**ACO2 – Aconitate hydratase, mitochondrial in Cavia porcellus [A0A286XB06]**

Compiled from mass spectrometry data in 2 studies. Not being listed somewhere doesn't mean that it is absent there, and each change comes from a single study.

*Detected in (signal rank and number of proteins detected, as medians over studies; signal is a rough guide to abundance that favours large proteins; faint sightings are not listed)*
- retina [no. 89 of 6600 (1 study)]
- cochlea [no. 41 of 1300 (1 study)]
- sclera [no. 130 of 6100 (1 study)]
- choroid [no. 150 of 6700 (1 study)]